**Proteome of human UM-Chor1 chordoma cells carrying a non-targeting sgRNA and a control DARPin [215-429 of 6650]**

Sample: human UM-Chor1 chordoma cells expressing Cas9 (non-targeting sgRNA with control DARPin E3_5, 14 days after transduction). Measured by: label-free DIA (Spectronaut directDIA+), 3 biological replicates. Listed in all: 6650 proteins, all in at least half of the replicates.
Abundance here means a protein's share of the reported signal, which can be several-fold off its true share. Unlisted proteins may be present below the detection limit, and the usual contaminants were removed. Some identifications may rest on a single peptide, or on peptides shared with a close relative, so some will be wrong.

| Symbol | Name | Share (ppm) |
| --- | --- | --- |
| TUBB1 | Tubulin beta-1 chain | 770 |
| RHEB | GTP-binding protein Rheb | 770 |
| RPL29 | Large ribosomal subunit protein eL29 | 770 |
| RAB43 | Ras-related protein Rab-43 | 760 |
| S100A10 | Protein S100-A10 | 760 |
| RPS5 | Small ribosomal subunit protein uS7 | 750 |
| LMNA | Prelamin-A/C | 750 |
| VCL | Vinculin | 750 |
| PSAT1 | Phosphoserine aminotransferase | 750 |
| MYH14 | Myosin-14 | 750 |
| HLA-A | HLA class I histocompatibility antigen, A alpha chain | 750 |
| DSTN | Destrin | 750 |
| GDI2 | Rab GDP dissociation inhibitor beta | 740 |
| SARS1 | Serine--tRNA ligase, cytoplasmic | 740 |
| CDC42 | Cell division control protein 42 homolog | 740 |
| CDV3 | Protein CDV3 homolog | 740 |
| PARK7 | Parkinson disease protein 7 | 730 |
| SRSF3 | Serine/arginine-rich splicing factor 3 | 730 |
| CCT2 | T-complex protein 1 subunit beta | 730 |
| EEF1B2 | Elongation factor 1-beta | 730 |
| BLVRB | Flavin reductase (NADPH) | 730 |
| FLNB | Filamin-B | 720 |
| CBR3 | Carbonyl reductase [NADPH] 3 | 720 |
| APMAP | Adipocyte plasma membrane-associated protein | 710 |
| SNRPD2 | Small nuclear ribonucleoprotein Sm D2 | 710 |
| COPA | Coatomer subunit alpha | 700 |
| EPHX1 | Epoxide hydrolase 1 | 700 |
| LMAN2 | Vesicular integral-membrane protein VIP36 | 700 |
| ACSL3 | Fatty acid CoA ligase Acsl3 | 700 |
| KRT18 | Keratin, type I cytoskeletal 18 | 700 |
| CCT7 | T-complex protein 1 subunit eta | 700 |
| RPL35A | Large ribosomal subunit protein eL33 | 690 |
| RPS28 | Small ribosomal subunit protein eS28 | 690 |
| NME1 | Nucleoside diphosphate kinase A | 680 |
| PSMA7 | Proteasome subunit alpha type-7 | 680 |
| SORBS2 | Sorbin and SH3 domain-containing protein 2 | 680 |
| PHB1 | Prohibitin 1 | 680 |
| CAT | Catalase | 670 |
| RPL19 | Large ribosomal subunit protein eL19 | 660 |
| SHMT2 | Serine hydroxymethyltransferase, mitochondrial | 650 |
| SND1 | Staphylococcal nuclease domain-containing protein 1 | 650 |
| ACTG1 | Actin, cytoplasmic 2 | 650 |
| PHB2 | Prohibitin-2 | 650 |
| EIF3B | Eukaryotic translation initiation factor 3 subunit B | 640 |
| EIF5A | Eukaryotic translation initiation factor 5A-1 | 640 |
| PLOD3 | Multifunctional procollagen lysine hydroxylase and glycosyltransferase LH3 | 630 |
| GDI1 | Rab GDP dissociation inhibitor alpha | 630 |
| SPTBN1 | Spectrin beta chain, non-erythrocytic 1 | 630 |
| ACTN4 | Alpha-actinin-4 | 620 |
| SRSF7 | Serine/arginine-rich splicing factor 7 | 620 |
| SLC25A6 | ADP/ATP translocase 3 | 620 |
| ESYT1 | Extended synaptotagmin-1 | 620 |
| HADHB | Trifunctional enzyme subunit beta, mitochondrial | 620 |
| RAB1B | Ras-related protein Rab-1B | 620 |
| PTBP1 | Polypyrimidine tract-binding protein 1 | 620 |
| H1-2 | Histone H1.2 | 610 |
| XRCC5 | X-ray repair cross-complementing protein 5 | 610 |
| NUP93 | Nuclear pore complex protein Nup93 | 610 |
| CSE1L | Exportin-2 | 610 |
| CSRP1 | Cysteine and glycine-rich protein 1 | 610 |
| CNDP2 | Cytosolic non-specific dipeptidase | 610 |
| PPP1CA | Serine/threonine-protein phosphatase PP1-alpha catalytic subunit | 610 |
| TUBB2A | Tubulin beta-2A chain | 610 |
| IQGAP1 | Ras GTPase-activating-like protein IQGAP1 | 600 |
| TXNDC5 | Thioredoxin domain-containing protein 5 | 600 |
| GLUD1 | Glutamate dehydrogenase 1, mitochondrial | 600 |
| HSPA4 | Heat shock 70 kDa protein 4 | 600 |
| RPL21 | Large ribosomal subunit protein eL21 | 590 |
| PEPD | Xaa-Pro dipeptidase | 590 |
| GART | Trifunctional purine biosynthetic protein adenosine-3 | 590 |
| RAPH1 | Ras-associated and pleckstrin homology domains-containing protein 1 | 590 |
| ISG15 | Ubiquitin-like protein ISG15 | 590 |
| PRDX4 | Peroxiredoxin-4 | 590 |
| SEPTIN9 | Septin-9 | 590 |
| YWHAQ | 14-3-3 protein theta | 580 |
| CAV1 | Caveolin-1 | 580 |
| RPL5 | Large ribosomal subunit protein uL18 | 580 |
| G6PD | Glucose-6-phosphate 1-dehydrogenase | 580 |
| HNRNPA3 | Heterogeneous nuclear ribonucleoprotein A3 | 580 |
| TUFM | Elongation factor Tu, mitochondrial | 580 |
| EHD4 | EH domain-containing protein 4 | 570 |
| RPL38 | Large ribosomal subunit protein eL38 | 570 |
| RAB14 | Ras-related protein Rab-14 | 570 |
| NARS1 | Asparagine--tRNA ligase, cytoplasmic | 570 |
| HNRNPA1 | Heterogeneous nuclear ribonucleoprotein A1 | 560 |
| GNPDA1 | Glucosamine-6-phosphate deaminase 1 | 560 |
| RHOG | Rho-related GTP-binding protein RhoG | 560 |
| RPL28 | Large ribosomal subunit protein eL28 | 560 |
| VAV2 | Guanine nucleotide exchange factor VAV2 | 550 |
| FABP5 | Fatty acid-binding protein 5 | 550 |
| RAC1 | Ras-related C3 botulinum toxin substrate 1 | 550 |
| SSBP1 | Single-stranded DNA-binding protein, mitochondrial | 550 |
| ATP5F1E/ATP5F1EP2 | ATP synthase F(1) complex subunit epsilon, mitochondrial | 550 |
| PSMA6 | Proteasome subunit alpha type-6 | 550 |
| GFPT1 | Glutamine--fructose-6-phosphate aminotransferase [isomerizing] 1 | 550 |
| CYCS | Cytochrome c | 550 |
| MIF | Macrophage migration inhibitory factor | 540 |
| HACD3 | Very-long-chain (3R)-3-hydroxyacyl-CoA dehydratase 3 | 540 |
| RARS1 | Arginine--tRNA ligase, cytoplasmic | 540 |
| DDX1 | ATP-dependent RNA helicase DDX1 | 540 |
| HARS1 | Histidine--tRNA ligase, cytoplasmic | 540 |
| PSMB1 | Proteasome subunit beta type-1 | 540 |
| LANCL1 | Glutathione S-transferase LANCL1 | 540 |
| GNB1 | Guanine nucleotide-binding protein G(I)/G(S)/G(T) subunit beta-1 | 530 |
| SSR4 | Translocon-associated protein subunit delta | 530 |
| PDIA6 | Protein disulfide-isomerase A6 | 530 |
| PDXK | Pyridoxal kinase | 530 |
| SLC3A2 | Amino acid transporter heavy chain SLC3A2 | 530 |
| ACOT7 | Cytosolic acyl coenzyme A thioester hydrolase | 530 |
| PRKCSH | Glucosidase 2 subunit beta | 530 |
| EIF3G | Eukaryotic translation initiation factor 3 subunit G | 530 |
| GSS | Glutathione synthetase | 520 |
| ERC1 | ELKS/Rab6-interacting/CAST family member 1 | 520 |
| RPL30 | Large ribosomal subunit protein eL30 | 520 |
| THY1 | Thy-1 membrane glycoprotein | 520 |
| PGD | 6-phosphogluconate dehydrogenase, decarboxylating | 510 |
| RAB5C | Ras-related protein Rab-5C | 510 |
| CKB | Creatine kinase B-type | 510 |
| RPS17 | Small ribosomal subunit protein eS17 | 510 |
| DHX9 | ATP-dependent RNA helicase A | 510 |
| DYNC1H1 | Cytoplasmic dynein 1 heavy chain 1 | 510 |
| PDIA4 | Protein disulfide-isomerase A4 | 500 |
| ILF3 | Interleukin enhancer-binding factor 3 | 500 |
| GOT2 | Aspartate aminotransferase, mitochondrial | 500 |
| SBDS | Ribosome maturation protein SBDS | 500 |
| RSU1 | Ras suppressor protein 1 | 500 |
| NACA | Nascent polypeptide-associated complex subunit alpha, muscle-specific form | 500 |
| TNS3 | Tensin-3 | 500 |
| EPHA2 | Ephrin type-A receptor 2 | 500 |
| SLC16A3 | Monocarboxylate transporter 4 | 490 |
| FKBP1A | Peptidyl-prolyl cis-trans isomerase FKBP1A | 490 |
| RPS21 | Small ribosomal subunit protein eS21 | 490 |
| MAP1B | Microtubule-associated protein 1B | 490 |
| CAP1 | Adenylyl cyclase-associated protein 1 | 490 |
| PYGL | Glycogen phosphorylase, liver form | 490 |
| DECR1 | 2,4-dienoyl-CoA reductase [(3E)-enoyl-CoA-producing], mitochondrial | 490 |
| EPS8L2 | Epidermal growth factor receptor kinase substrate 8-like protein 2 | 490 |
| CNN3 | Calponin-3 | 490 |
| EIF2S1 | Eukaryotic translation initiation factor 2 subunit 1 | 490 |
| FLII | Protein flightless-1 homolog | 480 |
| YKT6 | Synaptobrevin homolog YKT6 | 480 |
| DDX5 | Probable ATP-dependent RNA helicase DDX5 | 480 |
| RPS24 | Small ribosomal subunit protein eS24 | 480 |
| PTGES3 | Prostaglandin E synthase 3 | 480 |
| AP3B2 | AP-3 complex subunit beta-2 | 480 |
| PAPSS1 | Bifunctional 3'-phosphoadenosine 5'-phosphosulfate synthase 1 | 480 |
| FARSB | Phenylalanine--tRNA ligase beta subunit | 480 |
| PSMC2 | 26S proteasome regulatory subunit 7 | 470 |
| PSMD11 | 26S proteasome non-ATPase regulatory subunit 11 | 470 |
| ANXA4 | Annexin A4 | 470 |
| CD44 | CD44 antigen | 470 |
| NNMT | Nicotinamide N-methyltransferase | 470 |
| GLOD4 | Glyoxalase domain-containing protein 4 | 460 |
| SNRPB/SNRPN | Small nuclear ribonucleoprotein-associated proteins B and B' | 460 |
| CPNE3 | Copine-3 | 460 |
| ARCN1 | Coatomer subunit delta | 460 |
| FUS | RNA-binding protein FUS | 460 |
| CAP2 | Adenylyl cyclase-associated protein 2 | 460 |
| ELAVL1 | ELAV-like protein 1 | 460 |
| RIC8A | Chaperone Ric-8A | 460 |
| POTEF | POTE ankyrin domain family member F | 460 |
| SNRPD3 | Small nuclear ribonucleoprotein Sm D3 | 460 |
| EXOSC7 | Exosome complex component RRP42 | 460 |
| STT3A | Dolichyl-diphosphooligosaccharide--protein glycosyltransferase subunit STT3A | 460 |
| RHOC | Rho-related GTP-binding protein RhoC | 460 |
| SRSF1 | Serine/arginine-rich splicing factor 1 | 460 |
| MAT2A | S-adenosylmethionine synthase isoform type-2 | 460 |
| LAMP2 | Lysosome-associated membrane glycoprotein 2 | 460 |
| FKBP2 | Peptidyl-prolyl cis-trans isomerase FKBP2 | 460 |
| HPRT1 | Hypoxanthine-guanine phosphoribosyltransferase | 460 |
| ACTR3 | Actin-related protein 3 | 450 |
| TUBB6 | Tubulin beta-6 chain | 450 |
| ATIC | Bifunctional purine biosynthesis protein ATIC | 450 |
| VDAC3 | Non-selective voltage-gated ion channel VDAC3 | 450 |
| CSTB | Cystatin-B | 440 |
| ESD | S-formylglutathione hydrolase | 440 |
| SYNCRIP | Heterogeneous nuclear ribonucleoprotein Q | 440 |
| ATP5PO | ATP synthase peripheral stalk subunit OSCP, mitochondrial | 440 |
| SLC25A4 | ADP/ATP translocase 1 | 440 |
| PSMF1 | Proteasome inhibitor PI31 subunit | 440 |
| SQOR | Sulfide:quinone oxidoreductase, mitochondrial | 430 |
| FDXR | NADPH:adrenodoxin oxidoreductase, mitochondrial | 430 |
| GNB2 | Guanine nucleotide-binding protein G(I)/G(S)/G(T) subunit beta-2 | 430 |
| ATP5MG | ATP synthase F(0) complex subunit g, mitochondrial | 430 |
| RPL36 | Large ribosomal subunit protein eL36 | 430 |
| ACTR1A | Alpha-centractin | 430 |
| YWHAH | 14-3-3 protein eta | 430 |
| UBA1 | Ubiquitin-like modifier-activating enzyme 1 | 430 |
| TMEM109 | Voltage-gated monoatomic cation channel TMEM109 | 430 |
| YBX3 | Y-box-binding protein 3 | 430 |
| HSD17B12 | Very-long-chain 3-oxoacyl-CoA reductase | 430 |
| FDPS | Farnesyl pyrophosphate synthase | 430 |
| CAPZB | F-actin-capping protein subunit beta | 420 |
| RBM12 | RNA-binding protein 12 | 420 |
| MAPK1 | Mitogen-activated protein kinase 1 | 420 |
| RAB1A | Ras-related protein Rab-1A | 420 |
| DHCR7 | 7-dehydrocholesterol reductase | 420 |
| DDB1 | DNA damage-binding protein 1 | 420 |
| ARL6IP5 | PRA1 family protein 3 | 420 |
| HDGF | Hepatoma-derived growth factor | 420 |
| GBE1 | 1,4-alpha-glucan-branching enzyme | 420 |
| GET3 | ATPase GET3 | 420 |
| RPL13A | Large ribosomal subunit protein uL13 | 420 |
| P4HA1 | Prolyl 4-hydroxylase subunit alpha-1 | 420 |
| UFD1 | Ubiquitin recognition factor in ER-associated degradation protein 1 | 420 |
| UBE2M | NEDD8-conjugating enzyme Ubc12 | 420 |
| SFPQ | Splicing factor, proline- and glutamine-rich | 410 |
| SH3BGRL3 | SH3 domain-binding glutamic acid-rich-like protein 3 | 410 |
| TPD52L2 | Tumor protein D54 | 410 |
| ACTN1 | Alpha-actinin-1 | 410 |
| HNRNPUL2 | Heterogeneous nuclear ribonucleoprotein U-like protein 2 | 410 |
| MAP4 | Microtubule-associated protein 4 | 410 |
| EIF4B | Eukaryotic translation initiation factor 4B | 410 |
| SYNE1 | Nesprin-1 | 410 |
| CAPZA2 | F-actin-capping protein subunit alpha-2 | 410 |